== DSN1 Kinetochore-associated protein DSN1 homolog, Homo sapiens (entries 1 to 179 of 358) ==

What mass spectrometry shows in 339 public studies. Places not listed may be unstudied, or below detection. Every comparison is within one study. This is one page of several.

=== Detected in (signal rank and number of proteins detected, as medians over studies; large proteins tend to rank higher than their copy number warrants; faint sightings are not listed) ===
soleus muscle [#1100 of 5800 (1 study)]
Caki-2 cells [#620 of 910 (1 study)]
ACH-3P cells [#1100 of 2600 (1 study)]
LNCaP AI cells [#2100 of 6700 (1 study)]
KM12L4a cells [#2000 of 5600 (1 study)]
NALM-6 cells [#2500 of 8100 (1 study)]
SEM cells [#2600 of 8100 (1 study)]
HMC3 cells [#2800 of 8100 (2 studies, 2500 to 3100)]
HaCaT cells (Homo sapiens with Human alphaherpesvirus 1) [#2500 of 5800 (1 study)]
A549-ACE2 cells [#2600 of 6300 (1 study)]
T-REx-293 cells [#3100 of 8900 (1 study)]
OCI-Ly1 cells [#2900 of 7900 (1 study)]
Merkel cell carcinoma xenograft tumor (Homo sapiens with Mus musculus) [#3400 of 11000 (1 study)]
CD34+ hematopoietic stem/progenitor cells [#2800 of 7000 (1 study)]
MD55A3 cells [#3000 of 7700 (1 study)]
1321N1 cells [#3500 of 11000 (1 study)]
T-ALL cells [#3000 of 7500 (1 study)]
mobilized peripheral blood CD34+ cells [#3200 of 8300 (1 study)]
A549-ACE2 cells (Homo sapiens with Severe acute respiratory syndrome coronavirus 2) [#2800 of 6300 (1 study)]
MM.1S cells [#2900 of 7000 (3 studies, 2700 to 4100)]
trophectoderm-like cells [#3200 of 8600 (1 study)]
prostate tumor orthograft (Homo sapiens with Mus musculus) [#2000 of 3000 (1 study)]
AC16 cells (Homo sapiens with Severe acute respiratory syndrome coronavirus 2) [#2400 of 4400 (1 study)]
telencephalic organoids [#2800 of 5900 (1 study)]
OECM-1 cells [#3000 of 6700 (1 study)]
embryoid bodies [#3100 of 7200 (1 study)]
Jurkat cells [#3200 of 7100 (10 studies, middle half 2700 to 3600)]
HEK293T cells (Homo sapiens with Severe acute respiratory syndrome coronavirus 2) [#2700 of 5200 (1 study)]
leukemic stem/progenitor cells [#3400 of 7800 (1 study)]
Huh7 cells (Homo sapiens with Severe acute respiratory syndrome coronavirus 2) [#3300 of 7600 (1 study)]
KBM-7 cells [#3300 of 7500 (1 study)]
A549 cells (Homo sapiens with Simian adenovirus Y25 with Severe acute respiratory syndrome coronavirus 2) [#3100 of 6400 (1 study)]
Caco-2 cells [#3300 of 7100 (2 studies, 2000 to 4600)]
iPSC-derived neural cells [#3600 of 8300 (1 study)]
SK-MEL-28 cells [#4100 of 11000 (1 study)]
LS180 cells [#4100 of 11000 (1 study)]
MOLT-4 cells [#3000 of 5600 (2 studies, 2600 to 3300)]
pelvis bone marrow [#3000 of 5500 (1 study)]
AML cells [#3200 of 6300 (2 studies, 2600 to 3800)]
SNU-387 cells [#3200 of 6300 (2 studies, 2500 to 3900)]
LM2 cells [#3400 of 7400 (1 study)]
MelJuSo cells [#3300 of 6700 (1 study)]
cervical squamous cell carcinoma cells [#3200 of 6300 (1 study)]
D283 Med cells [#3900 of 9600 (1 study)]
Hep3B2.1-7 cells [#3300 of 6600 (1 study)]
osteosarcoma cells [#3400 of 7100 (1 study)]
PEO1 cells [#3200 of 6300 (1 study)]
iPSC-derived microglia [#3300 of 6500 (1 study)]
skin tumor [#3300 of 6500 (1 study)]
K029A cells [#3400 of 6600 (1 study)]
SNU-423 cells [#3400 of 6600 (1 study)]
JJN-3 cells [#3800 of 8400 (1 study)]
22Rv1 cells [#3000 of 5000 (2 studies, 2900 to 3000)]
C-28/I2 cells [#2600 of 3800 (1 study)]
GSC456 glioblastoma stem cells [#3500 of 7000 (1 study)]
KYSE-270 cells [#3800 of 8300 (1 study)]
Hs 578T cells [#3200 of 5500 (1 study)]
HCC1937 cells [#2700 of 4100 (1 study)]
SUM159PT cells [#3400 of 6400 (1 study)]
RC-K8 cells [#3800 of 7800 (1 study)]
MOLM-13 cells [#3500 of 6600 (2 studies, 2100 to 4900)]
luminal progenitor cells [#3300 of 5800 (1 study)]
RS4;11 cells [#3300 of 5800 (1 study)]
LX-2 cells [#3700 of 7300 (2 studies, 3400 to 4000)]
medulloblastoma tumor [#4000 of 8300 (1 study)]
MEL202 R625G-DEG cells [#3900 of 7900 (1 study)]
hESC-derived organoids [#3700 of 7200 (1 study)]
U2OS cells [#3900 of 8000 (5 studies, 3600 to 5100)]
BT-20 cells [#3400 of 6000 (2 studies, 2700 to 4100)]
SNU-C5 cells [#3900 of 8000 (1 study)]
TIG-3 cells [#3600 of 6700 (1 study)]
MDA-MB-468 cells [#4600 of 11000 (1 study)]
giant cell tumor of bone cells [#3700 of 7000 (1 study)]
HFFF-TERT fibroblasts [#3700 of 6900 (2 studies, 3500 to 3800)]
peripheral blood leukocytes [#2800 of 4100 (1 study)]
H460 cells [#3600 of 6500 (1 study)]
SNU-C5 cells (Homo sapiens with Escherichia coli) [#4200 of 9100 (1 study)]
HEL92.1.7 cells [#3400 of 5800 (1 study)]
A549-hACE2 cells (Homo sapiens with Severe acute respiratory syndrome coronavirus 2) [#3600 of 6700 (1 study)]
Ishikawa cells [#3700 of 6800 (1 study)]
OCI-AML3 cells [#3200 of 5200 (2 studies, 2700 to 3700)]
neural progenitor cells [#3800 of 7300 (3 studies, 3700 to 4300)]
Panc 10.05 cells [#3300 of 5500 (1 study)]
NCI-H929 cells [#4200 of 8500 (1 study)]
T47D cells [#3100 of 4800 (3 studies, 2500 to 3800)]
K562 cells [#3800 of 6900 (12 studies, middle half 3200 to 4600)]
SW480 cells [#4100 of 8200 (4 studies, 4100 to 5500)]
ovarian clear cell carcinoma cells [#3600 of 6100 (1 study)]
HEK293T cells [#3800 of 7100 (20 studies, middle half 3100 to 4600)]
A549-hACE2 cells [#3700 of 6700 (1 study)]
HFFF-TERT fibroblasts (Homo sapiens with Vaccinia virus) [#3800 of 6900 (2 studies, 3600 to 4000)]
LPS141 cells [#4200 of 8200 (1 study)]
HCCLM3 cells [#3500 of 5800 (1 study)]
BT-549 cells [#3900 of 7200 (2 studies)]
HaCaT cells [#4200 of 8400 (3 studies, 2400 to 4300)]
NCI-H1975 cells [#4100 of 7900 (1 study)]
NCI-H2030 cells [#4100 of 7900 (1 study)]
MFM223 and MDA-MB-231 cells [#3900 of 6900 (1 study)]
COR-L24 cells [#4300 of 8500 (1 study)]
T24 cells [#4100 of 7700 (2 studies, 3300 to 4900)]
SK-N-BE(2) cells (Homo sapiens with Human alphaherpesvirus 3) [#3500 of 5600 (1 study)]
blastocyst [#3600 of 5800 (1 study)]
iPSC-derived cardiomyocytes [#4900 of 11000 (1 study)]
memory T cells [#3500 of 5500 (1 study)]
Ramos cells [#3900 of 6700 (2 studies, 3400 to 4300)]
OCI-AML2 cells [#3700 of 6100 (1 study)]
vertebra [#3600 of 5700 (1 study)]
TEX cells [#3900 of 6800 (1 study)]
SW620 cells [#3900 of 6800 (3 studies, 3800 to 4200)]
cultured breast cell line [#4000 of 6900 (1 study)]
CD4+ T cells [#4200 of 7700 (2 studies, 3900 to 4500)]
293T cells (Homo sapiens with Severe acute respiratory syndrome coronavirus 2) [#4200 of 7600 (1 study)]
peripheral blood mononuclear cells [#3800 of 6300 (3 studies, 3500 to 4200)]
A549 cells [#4200 of 7500 (13 studies, middle half 3100 to 4500)]
KM12SM cells [#3900 of 6700 (1 study)]
PC-3 cells [#4200 of 7500 (4 studies, 3500 to 6200)]
U937 cells [#3700 of 5800 (3 studies, 3200 to 3800)]
A549 cells (Homo sapiens with Influenza A virus) [#4600 of 8800 (2 studies, 3100 to 6000)]
HFFF2 cells (Homo sapiens with Human betaherpesvirus 5) [#4000 of 6800 (1 study)]
mammary xenograft tumor (Homo sapiens with Mus musculus) [#4400 of 8100 (1 study)]
293T cells [#4300 of 7600 (1 study)]
bone marrow mesenchymal stem cells [#4100 of 7100 (1 study)]
HFFF-TERT fibroblasts (Homo sapiens with Human betaherpesvirus 5) [#4100 of 7000 (2 studies, 3900 to 4400)]
bone marrow plasma cells [#3800 of 5900 (1 study)]
medulloblastoma [#4300 of 7700 (2 studies, 3900 to 4700)]
cancer cell lines [#4100 of 6900 (2 studies, 3900 to 4200)]
NB1 cells [#4500 of 8300 (2 studies, 4300 to 4600)]
Huh7 cells (Homo sapiens with SARS coronavirus) [#4000 of 6500 (1 study)]
T cells [#3600 of 5400 (1 study)]
A549 cells (Homo sapiens with Human adenovirus C serotype 5) [#3700 of 5600 (1 study)]
HEK293 cells [#4300 of 7600 (18 studies, middle half 3600 to 4500)]
HCT116 cells [#4200 of 7300 (12 studies, middle half 3900 to 4700)]
LP-1 cells [#4500 of 8100 (1 study)]
prostate cancer cells [#4900 of 9600 (1 study)]
SH-SY5Y cells [#4400 of 7500 (11 studies, middle half 4000 to 4700)]
naive T cells [#3700 of 5400 (1 study)]
SK-N-BE(2) cells [#4100 of 6600 (2 studies, 3600 to 4600)]
KG-1 cells [#3900 of 6000 (1 study)]
Huh7 cells [#4500 of 7900 (6 studies, 3000 to 6400)]
lymphoma cell lines [#4800 of 9100 (1 study)]
KCNR cells [#4700 of 8700 (1 study)]
MDA-MB-231 cells [#4100 of 6600 (11 studies, middle half 3700 to 4400)]
VCaP cells [#4200 of 7100 (1 study)]
embryonic stem cells [#4600 of 8100 (4 studies, 2900 to 5000)]
RKO cells [#4300 of 7100 (4 studies, 3600 to 4800)]
HFFF-TERT fibroblasts (Homo sapiens with human cytomegalovirus) [#3900 of 5800 (1 study)]
testis [#3900 of 5700 (1 study)]
OCI-AML5 cells [#3900 of 5900 (1 study)]
KG-1a cells [#4000 of 6000 (1 study)]
MV4-11 cells [#4700 of 8400 (2 studies, 4600 to 4800)]
NB4 cells [#4000 of 6000 (1 study)]
DLD-1 cells [#4900 of 8900 (3 studies, 1700 to 4900)]
SD-1 cells [#3900 of 5700 (1 study)]
MAST109 cells [#4800 of 8700 (1 study)]
A-498 cells [#4400 of 7400 (1 study)]
SU.86.86 cells [#4600 of 7900 (1 study)]
SET-2 cells [#4000 of 5900 (1 study)]
osteoblasts [#4400 of 7100 (1 study)]
HAP1 cells [#4400 of 7100 (7 studies, 3200 to 6100)]
SIG-M5 cells [#4000 of 5800 (1 study)]
fibroblasts [#4500 of 7600 (1 study)]
DU145 cells [#4100 of 6200 (2 studies)]
GAMG cells [#4500 of 7400 (1 study)]
BLM cells [#4600 of 7700 (1 study)]
A375 cells [#4200 of 6500 (6 studies, 2400 to 5200)]
colorectal cancer organoids [#4200 of 6400 (1 study)]
OPM-2 cells [#4700 of 8100 (1 study)]
THP-1 macrophages (Homo sapiens with Vaccinia virus) [#4400 of 7200 (1 study)]
THP-1 cells [#4000 of 5900 (3 studies, 2600 to 4700)]
Calu-3 cells [#4500 of 7400 (1 study)]
DAOY cells [#4400 of 7000 (1 study)]
A431 cells [#4700 of 8000 (2 studies, 4400 to 5000)]
ML-2 cells [#4000 of 5800 (1 study)]
iPSC-derived neuronal cells [#4600 of 7600 (1 study)]
Caco-2 cells (Homo sapiens with Severe acute respiratory syndrome coronavirus 2) [#4600 of 7400 (1 study)]
THP-1 macrophages [#4500 of 7100 (1 study)]
H441 cells [#4700 of 7700 (2 studies, 4600 to 4800)]
1BR3-hTERT cells [#4600 of 7400 (1 study)]
KM12C cells [#4400 of 6800 (1 study)]